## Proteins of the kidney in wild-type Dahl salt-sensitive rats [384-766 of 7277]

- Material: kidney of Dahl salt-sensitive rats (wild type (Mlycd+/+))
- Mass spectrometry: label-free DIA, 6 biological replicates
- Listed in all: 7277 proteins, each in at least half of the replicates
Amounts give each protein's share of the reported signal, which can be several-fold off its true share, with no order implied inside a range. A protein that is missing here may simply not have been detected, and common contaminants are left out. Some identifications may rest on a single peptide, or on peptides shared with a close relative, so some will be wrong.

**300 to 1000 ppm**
A0A096MKE2; A0A8I5ZKJ3; A0A8I5ZKV9; A0A8I5ZQ24; A0A8I6A3Q1; Acaa1b; Acad8; Acads; Acot1; Acsl1; Acss3.
Alad; Aldh1a7; Anp32a; Anpep; Anxa2; Ap2a2; Apmap; Apoa4; Apoe; Aprt; Arhgap1.
Arhgdia; Arpc2; Asrgl1; Atic; Atp2b4; Atp6v1b2; Atp6v1c1; Atp6v1f; Atp6v1g1; Auh; B2RZ72.
Bckdha; Bdh2; Blvra; Bphl; Bsg; C3; Ca12; Ca5b; Canx; Cap1; Capza1.
Capza2; Capzb; Cbs; Cct2; Cct6a; Cct7; Cd59; Cdh16; Cisd1; Ckmt1; Clic4.
Col18a1; Col6a2; Col7a1; Copb2; Cth; Ctsc; Ctsl; Dbt; Dcxr; Ddc; Ddx19b.
Dhtkd1; Dnajb12; Dnm2; Dnpep; Dpys; Dstn; Dync1h1; Ech1; Eci2; Ehd1; Ehhadh.
Eif4a1; Ephx1; Erp29; Flnb; Fmo3; Folh1; Folr1; Ftl1; Fuca1; Glod4; Gpd1.
Gsn; Gss; Gstp1; Gstz1; Haao; Hexa; Hibadh; Hmgb1; Hmgcl; Hnrnpr; Hspa4.
Hspg2; Idh3B; Lamb1; Lamp2; Letm1; Lonp1; Lrpprc; Mccc1; Mfsd4b; Micos13; Miox.
Mtarc2; Myl6; Myo6; Ndrg1; Ndufa10l1; Ndufs4; Ndufs8; Nit1; Nras; Oplah; Hemoglobin subunit beta-2 (P11517).
ES1 protein homolog, mitochondrial (P56571); Pa2g4; Pccb; Pdcd6ip; Pdxkl1; Pgd; Phb1; Plpbp; Pls1; Pls3; Pnp.
Ppa2; Ppib; Prkcsh; Psma1; Psma4; Psma7; Ptms; Liver carboxylesterase B-1 (Q63010); Q9JMB3; Rab14; Rab1A.
Rab5c; Rac1; Rap1b; Rhoa; Rpl10a; Rpl13a; Rpl15; Rpl17; Rpl26; Rpn1; Rps12l12.
Rps17; Rps3a; Rps4x; Rps7; Sardh; Sccpdh; Slc22a6; Slc22a8; Slc25a20; Slc3a2; Slc4a4.
Slc6a19; Snx2; Snx5; Sod2; Srsf3; Sub1; Sumo2/Sumo3; Suox; Tagln2; Tcp1; Timm8b.
Tmsb4x; Trap1; Txnrd1; Ube2v2; Ugt1a1; Usp5; Vdac3; Vps35; Wdr1; Xdh.

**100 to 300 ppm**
A0A8I5Y9G0; A0A8I6A282; A1i3; A1m; AABR07021573.2; Aars1; Abat; Abcg2; Acad9; Actbl2; Actn1; Actr1a; Actr2; Actr3; Add1; Add3.
Adh5; Adprh; Adss2; Afmid; Agmat; Akr1c13; Aldh1a2; Anxa11; Anxa4; Anxa6; Ap2b1; Ap2m1; Arcn1; Arl8b; Arsb; Aspdh.
Atad3a; Atox1; Atp2a2; Atp5f1d; B2m; C1qbp; Cacybp; Cct3; Cct4; Cct5; Cd47; Chchd3; Chpt1; Cltb; Clybl; Coa3.
Copa; Copz1; Cox7a2l; Cp; Cpt2; Crat; Cst3; Ctsd; Cyb5b; Cyp4a14; D3ZZ21; Ddx17; Ddx39b; Dlg1; Dnaja3; Dpysl2.
Echdc2; Eef1b2; Ehd4; Eif3a; Eps15l1; Fahd2a; Fbl; Fkbp3; Flna; Fn1; Fth1-ps5; Fus; G3V7Q7; G6pc1; Ganab; Gbe1.
Gclc; Gdi1; Gk; Glyctk; Gnb1; Gnb2; Grpel1; Gsta2; Gstm2; Hagh; Hgd; Hmgcs2; Hnrnpf; Hnrnpl; Hnrnpu; Hp1bp3.
Iars2; Idh3g; Impa1; Itgb1; Lactb2; Lamc1; Lman1; Lrpap1; Lrrc59; Lypla1; Man2b1; Mat2a; Mccc2; Mfsd4b1; Mif; Mmut.
Mtch2; Mug2; Mylk; Naga; Nampt; Ndufb3; Ndufs5; Nfs1; Nherf2; Nipsnap1; Npepps; Nqo2; Nsfl1c; Nt5e; Obp3; Or12d17.
Ig kappa chain C region, B allele (P01835); Pacsin2; Pdia4; Pdia6; Pdk2; Pdzk1ip1; Pgls; Pgm1; Pm20d1; Podxl; Ppa1; Ppif; Prkar2a; Psmb1; Psmc1; Psmd2.
Psph; Ptbp1; Ptgr2; Qdpr; Rab18; Rbp1; Rgn; Rhbg; Rmdn1; Rpl12; Rpl18; Rpl22; Rpl23a; Rpl34; Rpl4; Rpl4-ps1.
Rplp2; Rpn2; Rps10; Rps2; Rsu1; Rtcb; Rtn3; Rtn4; S100a6; Samm50; Sec31a; Septin7; Serpinc1; Shmt1; Slc25a12; Slc27a2.
Sntb2; Srebf2; Srsf7; Sult1b1; Sult1c2al1; Susd2; Tinag; Tmem144; Tmt1b; Tns1; Topbp1; Tpm1; Tpmt; Ttc36; Twf1; Uba1.
Ubb/Rps27a/Uba52/…; Ube2n; Upb1; Uqcrq; Ywhag.